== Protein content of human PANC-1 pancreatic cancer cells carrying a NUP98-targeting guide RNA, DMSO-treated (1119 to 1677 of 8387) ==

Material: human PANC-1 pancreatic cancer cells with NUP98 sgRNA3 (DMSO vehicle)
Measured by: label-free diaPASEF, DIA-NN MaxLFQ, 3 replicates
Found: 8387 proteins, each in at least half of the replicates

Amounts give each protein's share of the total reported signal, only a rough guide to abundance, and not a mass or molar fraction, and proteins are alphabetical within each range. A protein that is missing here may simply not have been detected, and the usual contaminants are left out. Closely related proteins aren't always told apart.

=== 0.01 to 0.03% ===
ABCC1 (Multidrug resistance-associated protein 1); ABCF2 (ATP-binding cassette sub-family F member 2); ABHD14B (Putative protein-lysine deacylase ABHD14B); ABLIM1 (Actin-binding LIM protein 1); ABR (Active breakpoint cluster region-related protein); ABRACL (Costars family protein ABRACL); ACBD3 (Golgi resident protein GCP60); ACIN1 (Apoptotic chromatin condensation inducer in the nucleus); ACLY (ATP-citrate synthase); ACO1 (Cytoplasmic aconitate hydratase); ACO2 (Aconitate hydratase, mitochondrial); ACOT13 (Acyl-coenzyme A thioesterase 13); ACOT7 (Cytosolic acyl coenzyme A thioester hydrolase); ACOT9 (Acyl-coenzyme A thioesterase 9, mitochondrial); ACSL3 (Fatty acid CoA ligase Acsl3); ACTA1 (Actin, alpha skeletal muscle); ADISSP (Adipose-secreted signaling protein); ADSL (Adenylosuccinate lyase); ADSS2 (Adenylosuccinate synthetase isozyme 2); AFAP1L2 (Actin filament-associated protein 1-like 2); AFG3L2 (Mitochondrial inner membrane m-AAA protease component AFG3L2); AGK (Acylglycerol kinase, mitochondrial); AGPS (Alkyldihydroxyacetonephosphate synthase, peroxisomal); AGTRAP (Type-1 angiotensin II receptor-associated protein); AIP (AH receptor-interacting protein).
AKR7A2 (Aflatoxin B1 aldehyde reductase member 2); ALDH1B1 (Aldehyde dehydrogenase X, mitochondrial); ALDH9A1 (4-trimethylaminobutyraldehyde dehydrogenase); ALDOC (Fructose-bisphosphate aldolase C); ALPG (Alkaline phosphatase, germ cell type); ANLN (Anillin); AP3B1 (AP-3 complex subunit beta-1); APEH (Acylamino-acid-releasing enzyme); AQR (RNA helicase aquarius); ARHGEF1 (Rho guanine nucleotide exchange factor 1); ARL8B (ADP-ribosylation factor-like protein 8B); ARPC1A (Actin-related protein 2/3 complex subunit 1A); ARPC5 (Actin-related protein 2/3 complex subunit 5); ASPH (Aspartyl/asparaginyl beta-hydroxylase); ATAD3A (ATPase family AAA domain-containing protein 3A); ATAD3B (ATPase family AAA domain-containing protein 3B); ATOX1 (Copper transport protein ATOX1); ATP1B1 (Sodium/potassium-transporting ATPase subunit beta-1); ATP5MK (ATP synthase F(0) complex subunit k, mitochondrial); ATP5PF (ATP synthase peripheral stalk subunit F6, mitochondrial); ATP6AP1 (V-type proton ATPase subunit S1); ATP6V1A (V-type proton ATPase catalytic subunit A); ATXN10 (Ataxin-10); ATXN2L (Ataxin-2-like protein); BAG3 (BAG family molecular chaperone regulator 3).
BAZ1B (Tyrosine-protein kinase BAZ1B); BCAR3 (Breast cancer anti-estrogen resistance protein 3); BCLAF1 (Bcl-2-associated transcription factor 1); BCR (Breakpoint cluster region protein); BLMH (Bleomycin hydrolase); BOP1 (Ribosome biogenesis protein BOP1); BTF3L4 (Transcription factor BTF3 homolog 4); BUD31 (Protein BUD31 homolog); BYSL (Bystin); BZW1 (eIF5-mimic protein 2); C11orf68 (UPF0696 protein C11orf68); CAMK2D (Calcium/calmodulin-dependent protein kinase type II subunit delta); CAPG (Macrophage-capping protein); CASP3 (Caspase-3); CASP7 (Caspase-7); CAST (Calpastatin); CBR1 (Carbonyl reductase [NADPH] 1); CBX1 (Chromobox protein homolog 1); CCAR1 (Cell division cycle and apoptosis regulator protein 1); CCDC124 (Coiled-coil domain-containing protein 124); CCDC47 (PAT complex subunit CCDC47); CCNB1 (G2/mitotic-specific cyclin-B1); CDC73 (Parafibromin); CDK9 (Cyclin-dependent kinase 9); CELF1 (CUGBP Elav-like family member 1).
CFL2 (Cofilin-2); CHCHD3 (MICOS complex subunit MIC19); CHD4 (Chromodomain-helicase-DNA-binding protein 4); CHMP4B (Charged multivesicular body protein 4b); CHP1 (Calcineurin B homologous protein 1); CIAO1 (Probable cytosolic iron-sulfur protein assembly protein CIAO1); CIAPIN1 (Anamorsin); CIRBP (Cold-inducible RNA-binding protein); CLTA (Clathrin light chain A); CLTB (Clathrin light chain B); CNOT9 (CCR4-NOT transcription complex subunit 9); COA4 (Cytochrome c oxidase assembly factor 4 homolog, mitochondrial); COL18A1 (Collagen alpha-1(XVIII) chain); COLGALT1 (Procollagen galactosyltransferase 1); COMT (Catechol O-methyltransferase); COPG2 (Coatomer subunit gamma-2); COPS2 (COP9 signalosome complex subunit 2); COPS3 (COP9 signalosome complex subunit 3); COPS4 (COP9 signalosome complex subunit 4); COX20 (Cytochrome c oxidase assembly protein COX20, mitochondrial); COX5B (Cytochrome c oxidase subunit 5B, mitochondrial); COX6C (Cytochrome c oxidase subunit 6C); CPSF1 (Cleavage and polyadenylation specificity factor subunit 1); CPSF6 (Cleavage and polyadenylation specificity factor subunit 6); CRK (Adapter molecule crk).
CSDE1 (Cold shock domain-containing protein E1); CSK (Tyrosine-protein kinase CSK); CSRP1 (Cysteine and glycine-rich protein 1); CSTF3 (Cleavage stimulation factor subunit 3); CTNNA1 (Catenin alpha-1); CTNND1 (Catenin delta-1); CTSA (Lysosomal protective protein); CTSB (Cathepsin B); CYB5R2 (NADH-cytochrome b5 reductase 2); CYFIP1 (Cytoplasmic FMR1-interacting protein 1); CZIB (CXXC motif containing zinc binding protein); DAP3 (Small ribosomal subunit protein mS29); DCPS (m7GpppX diphosphatase); DCTN1 (Dynactin subunit 1); DCTN4 (Dynactin subunit 4); DCUN1D1 (DCN1-like protein 1); DDAH2 (Putative hydrolase DDAH2); DDRGK1 (DDRGK domain-containing protein 1); DDX23 (Probable ATP-dependent RNA helicase DDX23); DDX39A (ATP-dependent RNA helicase DDX39A); DDX47 (Probable ATP-dependent RNA helicase DDX47); DDX56 (Probable ATP-dependent RNA helicase DDX56); DFFA (DNA fragmentation factor subunit alpha); DHCR24 (Delta(24)-sterol reductase); DHFR (Dihydrofolate reductase).
DKC1 (H/ACA ribonucleoprotein complex subunit DKC1); DLST (Dihydrolipoyllysine-residue succinyltransferase component of 2-oxoglutarate dehydrogenase complex, mitochondrial); DNAJA3 (DnaJ homolog subfamily A member 3, mitochondrial); DNAJC9 (DnaJ homolog subfamily C member 9); DNMBP (Dynamin-binding protein); DNPEP (Aspartyl aminopeptidase); DPH2 (2-(3-amino-3-carboxypropyl)histidine synthase subunit 2); DRAP1 (Dr1-associated corepressor); DRG2 (Developmentally-regulated GTP-binding protein 2); DYNC1I2 (Cytoplasmic dynein 1 intermediate chain 2); DYNC1LI2 (Cytoplasmic dynein 1 light intermediate chain 2); EDC4 (Enhancer of mRNA-decapping protein 4); EDF1 (Endothelial differentiation-related factor 1); EFHD2 (EF-hand domain-containing protein D2); EGFR (Epidermal growth factor receptor); EHD2 (EH domain-containing protein 2); EIF1AX (Eukaryotic translation initiation factor 1A, X-chromosomal); EIF2A (Eukaryotic translation initiation factor 2A); EIF2AK2 (Interferon-induced, double-stranded RNA-activated protein kinase); EIF2B1 (Translation initiation factor eIF2B subunit alpha); EIF2B2 (Translation initiation factor eIF2B subunit beta); ELK1 (ETS domain-containing protein Elk-1); EMC1 (ER membrane protein complex subunit 1); EMG1 (Ribosomal RNA small subunit methyltransferase NEP1); ENO2 (Gamma-enolase).
ENSA (Alpha-endosulfine); ENTR1 (Endosome-associated-trafficking regulator 1); EPHX1 (Epoxide hydrolase 1); ERAP1 (Endoplasmic reticulum aminopeptidase 1); EXOSC10 (Exosome complex component 10); FAF1 (FAS-associated factor 1); FANCI (Fanconi anemia group I protein); FARSA (Phenylalanine--tRNA ligase alpha subunit); FBXO2 (F-box only protein 2); FDPS (Farnesyl pyrophosphate synthase); FDXR (NADPH:adrenodoxin oxidoreductase, mitochondrial); FKBP3 (Peptidyl-prolyl cis-trans isomerase FKBP3); FLII (Protein flightless-1 homolog); FUBP3 (Far upstream element-binding protein 3); GALE (UDP-glucose 4-epimerase); GALNT7 (N-acetylgalactosaminyltransferase 7); GAR1 (H/ACA ribonucleoprotein complex subunit 1); GBE1 (1,4-alpha-glucan-branching enzyme); GBF1 (Golgi-specific brefeldin A-resistance guanine nucleotide exchange factor 1); GCLM (Glutamate--cysteine ligase regulatory subunit); GEMIN5 (Gem-associated protein 5); GFM1 (Elongation factor G, mitochondrial); GLS (Glutaminase kidney isoform, mitochondrial); GNAI3 (Guanine nucleotide-binding protein G(i) subunit alpha-3); GNAS (Guanine nucleotide-binding protein G(s) subunit alpha isoforms XLas).
GNE (Bifunctional UDP-N-acetylglucosamine 2-epimerase/N-acetylmannosamine kinase); GNPDA1 (Glucosamine-6-phosphate deaminase 1); GNS (N-acetylglucosamine-6-sulfatase); GPD2 (Glycerol-3-phosphate dehydrogenase, mitochondrial); GSS (Glutathione synthetase); GSTK1 (Glutathione S-transferase kappa 1); GSTT1 (Glutathione S-transferase theta-1); GTF2F1 (General transcription factor IIF subunit 1); GTF2F2 (General transcription factor IIF subunit 2); GYG1 (Glycogenin-1); HAT1 (Histone acetyltransferase type B catalytic subunit); HBS1L (HBS1-like protein); HCCS (Holocytochrome c-type synthase); HCFC1 (Host cell factor 1); HDGFL2 (Hepatoma-derived growth factor-related protein 2); HDHD5 (Haloacid dehalogenase-like hydrolase domain-containing 5); HEATR1 (HEAT repeat-containing protein 1); HERC4 (Probable E3 ubiquitin-protein ligase HERC4); HIBCH (3-hydroxyisobutyryl-CoA hydrolase, mitochondrial); HIGD1A (HIG1 domain family member 1A, mitochondrial); HK1 (Hexokinase-1); HLTF (Helicase-like transcription factor); HM13 (Signal peptide peptidase); HMBS (Porphobilinogen deaminase); HMCES (Abasic site processing protein HMCES).
HMOX2 (Heme oxygenase 2); HSBP1 (Heat shock factor-binding protein 1); HSD17B4 (Peroxisomal multifunctional enzyme type 2); HSP90AB4P (Putative heat shock protein HSP 90-beta 4); HSPA4L (Heat shock 70 kDa protein 4L); HSPA6 (Heat shock 70 kDa protein 6); HSPBP1 (Hsp70-binding protein 1); HYPK (Huntingtin-interacting protein K); ICAM1 (Intercellular adhesion molecule 1); IDH3B (Isocitrate dehydrogenase [NAD] subunit beta, mitochondrial); IGF2BP2 (Insulin-like growth factor 2 mRNA-binding protein 2); IL18 (Interleukin-18); ILK (Scaffold protein ILK); ILVBL (2-hydroxyacyl-CoA lyase 2); INF2 (Inverted formin-2); INTS3 (Integrator complex subunit 3); IPO9 (Importin-9); ISCA2 (Iron-sulfur cluster assembly 2 homolog, mitochondrial); ISOC2 (Isochorismatase domain-containing protein 2); ITGAV (Integrin alpha-V); IVD (Isovaleryl-CoA dehydrogenase, mitochondrial); JUP (Junction plakoglobin); KCMF1 (E3 ubiquitin-protein ligase KCMF1); KIF11 (Kinesin-like protein KIF11); KIF1A (Kinesin-like protein KIF1A).
KPNA3 (Importin subunit alpha-4); KPNA6 (Importin subunit alpha-7); KRAS (GTPase KRas); KRR1 (KRR1 small subunit processome component homolog); LAMP1 (Lysosome-associated membrane glycoprotein 1); LETM1 (Mitochondrial proton/calcium exchanger protein); LMAN2 (Vesicular integral-membrane protein VIP36); LRRC47 (Leucine-rich repeat-containing protein 47); LRRFIP1 (Leucine-rich repeat flightless-interacting protein 1); LSM4 (U6 snRNA-associated Sm-like protein LSm4); LSS (Lanosterol synthase); LUC7L2 (Putative RNA-binding protein Luc7-like 2); LUC7L3 (Luc7-like protein 3); LYAR (Cell growth-regulating nucleolar protein); MACF1 (Microtubule-actin cross-linking factor 1, isoforms 1/2/3/4/5); MANF (Mesencephalic astrocyte-derived neurotrophic factor); MAP1B (Microtubule-associated protein 1B); MAP2K1 (Dual specificity mitogen-activated protein kinase kinase 1); MAP2K3 (Dual specificity mitogen-activated protein kinase kinase 3); MAPK1 (Mitogen-activated protein kinase 1); MARCKSL1 (MARCKS-related protein); MAT2B (Methionine adenosyltransferase 2 subunit beta); ME2 (NAD-dependent malic enzyme, mitochondrial); MEMO1 (Protein MEMO1); METAP1 (Methionine aminopeptidase 1).
MINPP1 (Multiple inositol polyphosphate phosphatase 1); MLEC (Malectin); MOGS (Mannosyl-oligosaccharide glucosidase); MORF4L1 (Mortality factor 4-like protein 1); MPDU1 (Mannose-P-dolichol utilization defect 1 protein); MRE11 (Double-strand break repair protein MRE11); MRM3 (rRNA methyltransferase 3, mitochondrial); MRPL15 (Large ribosomal subunit protein uL15m); MRPL19 (Large ribosomal subunit protein bL19m); MRPL23 (Large ribosomal subunit protein uL23m); MRPL38 (Large ribosomal subunit protein mL38); MRPL41 (Large ribosomal subunit protein mL41); MRPL44 (Large ribosomal subunit protein mL44); MRPL46 (Large ribosomal subunit protein mL46); MRPL58 (Large ribosomal subunit protein mL62); MRPS22 (Small ribosomal subunit protein mS22); MRPS28 (Small ribosomal subunit protein bS1m); MRPS6 (Small ribosomal subunit protein bS6m); MRPS9 (Small ribosomal subunit protein uS9m); MTA2 (Metastasis-associated protein MTA2); MTHFD1L (Monofunctional C1-tetrahydrofolate synthase, mitochondrial); MYCBP (c-Myc-binding protein); MYEF2 (Myelin expression factor 2); MYH10 (Myosin-10); MYH11 (Myosin-11).
MYO1B (Unconventional myosin-Ib); MYO6 (Unconventional myosin-VI); NAA15 (N-alpha-acetyltransferase 15, NatA auxiliary subunit); NAA50 (N-alpha-acetyltransferase 50); NANS (N-acetylneuraminate-9-phosphate synthase); NAT10 (RNA cytidine acetyltransferase); NBAS (NBAS subunit of NRZ tethering complex); NCKAP1 (Nck-associated protein 1); NDFIP1 (NEDD4 family-interacting protein 1); NDUFA10 (NADH dehydrogenase [ubiquinone] 1 alpha subcomplex subunit 10, mitochondrial); NDUFA9 (NADH dehydrogenase [ubiquinone] 1 alpha subcomplex subunit 9, mitochondrial); NDUFAF2 (NADH dehydrogenase [ubiquinone] 1 alpha subcomplex assembly factor 2); NDUFB10 (NADH dehydrogenase [ubiquinone] 1 beta subcomplex subunit 10); NDUFB4 (NADH dehydrogenase [ubiquinone] 1 beta subcomplex subunit 4); NDUFB6 (NADH dehydrogenase [ubiquinone] 1 beta subcomplex subunit 6); NDUFS2 (NADH dehydrogenase [ubiquinone] iron-sulfur protein 2, mitochondrial); NDUFS3 (NADH dehydrogenase [ubiquinone] iron-sulfur protein 3, mitochondrial); NHEJ1 (Non-homologous end-joining factor 1); NHLRC2 (NHL repeat-containing protein 2); NHP2 (H/ACA ribonucleoprotein complex subunit 2); NIBAN2 (Protein Niban 2); NIPSNAP2 (Protein NipSnap homolog 2); NIT1 (Deaminated glutathione amidase); NME3 (Nucleoside diphosphate kinase 3); NNT (NAD(P) transhydrogenase, mitochondrial).
NOC2L (Nucleolar complex protein 2 homolog); NOMO2 (BOS complex subunit NOMO2); NRBP1 (Nuclear receptor-binding protein); NSF (Vesicle-fusing ATPase); NT5C (5'(3')-deoxyribonucleotidase, cytosolic type); NT5DC1 (5'-nucleotidase domain-containing protein 1); NTMT1 (N-terminal Xaa-Pro-Lys N-methyltransferase 1); NUCB2 (Nucleobindin-2); NUDCD1 (NudC domain-containing protein 1); NUDCD3 (NudC domain-containing protein 3); NUP133 (Nuclear pore complex protein Nup133); NUP62 (Nuclear pore glycoprotein p62); NUP93 (Nuclear pore complex protein Nup93); OGA (Protein O-GlcNAcase); OGFOD1 (Prolyl 3-hydroxylase OGFOD1); OPA1 (Dynamin-like GTPase OPA1, mitochondrial); OXSR1 (Serine/threonine-protein kinase OSR1); P3H1 (Prolyl 3-hydroxylase 1); PABPC5 (Polyadenylate-binding protein 5); PAIP1 (Polyadenylate-binding protein-interacting protein 1); PARVA (Alpha-parvin); PCBD1 (Pterin-4-alpha-carbinolamine dehydratase); PCNP (PEST proteolytic signal-containing nuclear protein); PDCD10 (Programmed cell death protein 10); PDHB (Pyruvate dehydrogenase E1 component subunit beta, mitochondrial).
PDHX (Pyruvate dehydrogenase protein X component, mitochondrial); PDRG1 (p53 and DNA damage-regulated protein 1); PDS5A (Sister chromatid cohesion protein PDS5 homolog A); PDS5B (Sister chromatid cohesion protein PDS5 homolog B); PDXK (Pyridoxal kinase); PGLS (6-phosphogluconolactonase); PGM2 (Phosphopentomutase); PGM3 (Phosphoacetylglucosamine mutase); PGP (Glycerol-3-phosphate phosphatase); PGRMC2 (Membrane-associated progesterone receptor component 2); PHF5A (PHD finger-like domain-containing protein 5A); PICALM (Phosphatidylinositol-binding clathrin assembly protein); PIK3R4 (Phosphoinositide 3-kinase regulatory subunit 4); PIN1 (Peptidyl-prolyl cis-trans isomerase NIMA-interacting 1); PIN4 (Peptidyl-prolyl cis-trans isomerase NIMA-interacting 4); PIR (Pirin); PITPNB (Phosphatidylinositol transfer protein beta isoform); PITRM1 (Presequence protease, mitochondrial); PLOD2 (Procollagen-lysine,2-oxoglutarate 5-dioxygenase 2); PLOD3 (Multifunctional procollagen lysine hydroxylase and glycosyltransferase LH3); PLP2 (Proteolipid protein 2); PMM2 (Phosphomannomutase 2); PMVK (Phosphomevalonate kinase); PNN (Pinin); PNP (Purine nucleoside phosphorylase).
PNPLA6 (Patatin-like phospholipase domain-containing protein 6); PNPT1 (Polyribonucleotide nucleotidyltransferase 1, mitochondrial); POFUT1 (GDP-fucose protein O-fucosyltransferase 1); POLA2 (DNA polymerase alpha subunit B); POR (NADPH--cytochrome P450 reductase); PPA2 (Inorganic pyrophosphatase 2, mitochondrial); PPAN (Suppressor of SWI4 1 homolog); PPID (Peptidyl-prolyl cis-trans isomerase D); PPL (Periplakin); PPME1 (Protein phosphatase methylesterase 1); PPP1R11 (E3 ubiquitin-protein ligase PPP1R11); PPP1R12A (Protein phosphatase 1 regulatory subunit 12A); PPP1R7 (Protein phosphatase 1 regulatory subunit 7); PPP2R5C (Serine/threonine-protein phosphatase 2A 56 kDa regulatory subunit gamma isoform); PRAF2 (PRA1 family protein 2); PRDX2 (Peroxiredoxin-2); PREP (Prolyl endopeptidase); PRKAR1B (cAMP-dependent protein kinase type I-beta regulatory subunit); PRKRA (Interferon-inducible double-stranded RNA-dependent protein kinase activator A); PRPF31 (U4/U6 small nuclear ribonucleoprotein Prp31); PRPF6 (Pre-mRNA-processing factor 6); PRPSAP1 (Phosphoribosyl pyrophosphate synthase-associated protein 1); PRPSAP2 (Phosphoribosyl pyrophosphate synthase-associated protein 2); PRRC1 (Protein PRRC1); PSIP1 (PC4 and SFRS1-interacting protein).
PSMD10 (26S proteasome non-ATPase regulatory subunit 10); PSPC1 (Paraspeckle component 1); PSPH (Phosphoserine phosphatase); PTRHD1 (Putative peptidyl-tRNA hydrolase PTRHD1); PUS7 (Pseudouridylate synthase 7 homolog); PWP1 (Periodic tryptophan protein 1 homolog); PYM1 (Partner of Y14 and mago); QTRT1 (Queuine tRNA-ribosyltransferase catalytic subunit 1); RAB14 (Ras-related protein Rab-14); RAB18 (Ras-related protein Rab-18); RAB6A (Ras-related protein Rab-6A); RABIF (Guanine nucleotide exchange factor MSS4); RABL6 (Rab-like protein 6); RAD23B (UV excision repair protein RAD23 homolog B); RAD50 (DNA repair protein RAD50); RANBP2 (E3 SUMO-protein ligase RanBP2); RBM25 (RNA-binding protein 25); RBX1 (E3 ubiquitin-protein ligase RBX1); RCC2 (Protein RCC2); RCN2 (Reticulocalbin-2); RECQL (ATP-dependent DNA helicase Q1); REPS1 (RalBP1-associated Eps domain-containing protein 1); RER1 (Protein RER1); RETSAT (All-trans-retinol 13,14-reductase); RHEB (GTP-binding protein Rheb).
RHOC (Rho-related GTP-binding protein RhoC); RHPN2 (Rhophilin-2); ROMO1 (Reactive oxygen species modulator 1); RPA1 (Replication protein A 70 kDa DNA-binding subunit); RPA2 (Replication protein A 32 kDa subunit); RPP30 (Ribonuclease P protein subunit p30); RPRD1B (Regulation of nuclear pre-mRNA domain-containing protein 1B); RRBP1 (Ribosome-binding protein 1); RRP9 (U3 small nucleolar RNA-interacting protein 2); RTRAF (RNA transcription, translation and transport factor protein); SAFB (Scaffold attachment factor B1); SAFB2 (Scaffold attachment factor B2); SAMD4B (Protein Smaug homolog 2); SAMM50 (Sorting and assembly machinery component 50 homolog); SAP18 (Histone deacetylase complex subunit SAP18); SCCPDH (Saccharopine dehydrogenase-like oxidoreductase); SCRN1 (Secernin-1); SEC13 (Protein SEC13 homolog); SEC23A (Protein transport protein Sec23A); SEC23IP (SEC23-interacting protein); SEC31A (Protein transport protein Sec31A); SEC63 (Translocation protein SEC63 homolog); SEMA4B (Semaphorin-4B); SEPTIN10 (Septin-10); SF3B4 (Splicing factor 3B subunit 4).
SF3B5 (Splicing factor 3B subunit 5); SF3B6 (Splicing factor 3B subunit 6); SGTA (Small glutamine-rich tetratricopeptide repeat-containing protein alpha); SH3GLB1 (Endophilin-B1); SH3KBP1 (SH3 domain-containing kinase-binding protein 1); SLC25A11 (Mitochondrial 2-oxoglutarate/malate carrier protein); SLC25A13 (Electrogenic aspartate/glutamate antiporter SLC25A13, mitochondrial); SLC25A22 (Mitochondrial glutamate carrier 1); SLC25A24 (Mitochondrial adenyl nucleotide antiporter SLC25A24); SLC4A7 (Sodium bicarbonate cotransporter 3); SMAD3 (Mothers against decapentaplegic homolog 3); SMAP1 (Stromal membrane-associated protein 1); SMARCA1 (SWI/SNF-related matrix-associated actin-dependent regulator of chromatin subfamily A member 1); SMC3 (Structural maintenance of chromosomes protein 3); SMC4 (Structural maintenance of chromosomes protein 4); SMC5 (Structural maintenance of chromosomes protein 5); SMNDC1 (Survival of motor neuron-related-splicing factor 30); SNX2 (Sorting nexin-2); SNX5 (Sorting nexin-5); SORD (Sorbitol dehydrogenase); SPAG9 (C-Jun-amino-terminal kinase-interacting protein 4); SPATS2L (SPATS2-like protein); SPCS2 (Signal peptidase complex subunit 2); SRP54 (Signal recognition particle subunit SRP54); SRP72 (Signal recognition particle subunit SRP72).
SRPRA (Signal recognition particle receptor subunit alpha); SRPRB (Signal recognition particle receptor subunit beta); SRRT (Serrate RNA effector molecule homolog); SRSF11 (Serine/arginine-rich splicing factor 11); SRSF6 (Serine/arginine-rich splicing factor 6); STAM2 (Signal transducing adapter molecule 2); STK26 (Serine/threonine-protein kinase 26); STOM (Stomatin); STT3A (Dolichyl-diphosphooligosaccharide--protein glycosyltransferase subunit STT3A); STT3B (Dolichyl-diphosphooligosaccharide--protein glycosyltransferase subunit STT3B); STUB1 (E3 ubiquitin-protein ligase CHIP); STX7 (Syntaxin-7); STXBP2 (Syntaxin-binding protein 2); SUCLG1 (Succinate--CoA ligase [ADP/GDP-forming] subunit alpha, mitochondrial); SUCLG2 (Succinate--CoA ligase [GDP-forming] subunit beta, mitochondrial); SUGT1 (Protein SGT1 homolog); SUMF2 (Inactive C-alpha-formylglycine-generating enzyme 2); SUMO1 (Small ubiquitin-related modifier 1); SUPT4H1 (Transcription elongation factor SPT4); SUPT6H (Transcription elongation factor SPT6); SURF4 (Surfeit locus protein 4); SWAP70 (Switch-associated protein 70); SYVN1 (E3 ubiquitin-protein ligase synoviolin); TAF15 (TATA-binding protein-associated factor 2N); TAX1BP3 (Tax1-binding protein 3).
TBC1D8B (TBC1 domain family member 8B); TBCD (Tubulin-specific chaperone D); TBL2 (Transducin beta-like protein 2); TCEA1 (Transcription elongation factor A protein 1); TCERG1 (Transcription elongation regulator 1); TFAM (Transcription factor A, mitochondrial); TGM2 (Protein-glutamine gamma-glutamyltransferase 2); THOC5 (THO complex subunit 5); THRAP3 (Thyroid hormone receptor-associated protein 3); TIAL1 (Nucleolysin TIAR); TIMM8A (Mitochondrial import inner membrane translocase subunit Tim8 A); TIMM9 (Mitochondrial import inner membrane translocase subunit Tim9); TK1 (Thymidine kinase, cytosolic); TMED10 (Transmembrane emp24 domain-containing protein 10); TMED9 (Transmembrane emp24 domain-containing protein 9); TMEM126A (Transmembrane protein 126A); TMOD3 (Tropomodulin-3); TMX1 (Thioredoxin-related transmembrane protein 1); TMX2 (Thioredoxin-related transmembrane protein 2); TNS3 (Tensin-3); TOLLIP (Toll-interacting protein); TOMM40 (Mitochondrial import receptor subunit TOM40 homolog); TOR1AIP1 (Torsin-1A-interacting protein 1); TRAPPC3 (Trafficking protein particle complex subunit 3); TRIP12 (E3 ubiquitin-protein ligase TRIP12).
TRIP13 (Pachytene checkpoint protein 2 homolog); TRMT10C (tRNA methyltransferase 10 homolog C); TSNAX (Translin-associated protein X); TSPAN4 (Tetraspanin-4); TUBA8 (Tubulin alpha-8 chain); TUBG1 (Tubulin gamma-1 chain); TWF2 (Twinfilin-2); TXN2 (Thioredoxin, mitochondrial); TXNL1 (Thioredoxin-like protein 1); U2SURP (U2 snRNP-associated SURP motif-containing protein); UBAP2L (Ubiquitin-associated protein 2-like); UBASH3B (Ubiquitin-associated and SH3 domain-containing protein B); UBE2G1 (Ubiquitin-conjugating enzyme E2 G1); UBFD1 (Ubiquitin domain-containing protein UBFD1); UBLCP1 (Ubiquitin-like domain-containing CTD phosphatase 1); UBQLN1 (Ubiquilin-1); UBTF (Nucleolar transcription factor 1); UBXN1 (UBX domain-containing protein 1); UCHL3 (Ubiquitin carboxyl-terminal hydrolase isozyme L3); UFM1 (Ubiquitin-fold modifier 1); UGP2 (UTP--glucose-1-phosphate uridylyltransferase); UMPS (Uridine 5'-monophosphate synthase); UPF1 (Regulator of nonsense transcripts 1); UPP1 (Uridine phosphorylase 1); UQCR10 (Cytochrome b-c1 complex subunit 9).
UQCRFS1 (Cytochrome b-c1 complex subunit Rieske, mitochondrial); UROD (Uroporphyrinogen decarboxylase); USO1 (General vesicular transport factor p115); USP15 (Ubiquitin carboxyl-terminal hydrolase 15); UTP14A (U3 small nucleolar RNA-associated protein 14 homolog A); UTP4 (U3 small nucleolar RNA-associated protein 4 homolog); UTRN (Utrophin); VAMP2 (Vesicle-associated membrane protein 2); VAMP7 (Vesicle-associated membrane protein 7); VASP (Vasodilator-stimulated phosphoprotein); VAT1 (Synaptic vesicle membrane protein VAT-1 homolog); VDAC3 (Non-selective voltage-gated ion channel VDAC3); VMA21 (Vacuolar ATPase assembly integral membrane protein VMA21); VPS26A (Vacuolar protein sorting-associated protein 26A); VPS35 (Vacuolar protein sorting-associated protein 35); VWA1 (von Willebrand factor A domain-containing protein 1); WASF2 (Actin-binding protein WASF2); WBP11 (WW domain-binding protein 11); WDR11 (WD repeat-containing protein 11); WDR12 (Ribosome biogenesis protein WDR12); WDR18 (WD repeat-containing protein 18); WDR43 (WD repeat-containing protein 43); WDR77 (Methylosome protein WDR77); XPNPEP1 (Xaa-Pro aminopeptidase 1); XPOT (Exportin-T).
YBX3 (Y-box-binding protein 3); YKT6 (Synaptobrevin homolog YKT6); YTHDF2 (YTH domain-containing family protein 2); ZC3H11A (Zinc finger CCCH domain-containing protein 11A); ZC3H15 (Zinc finger CCCH domain-containing protein 15); ZC3HC1 (Zinc finger C3HC-type protein 1); ZFPL1 (Zinc finger protein-like 1); ZPR1 (Zinc finger protein ZPR1); ZYX (Zyxin).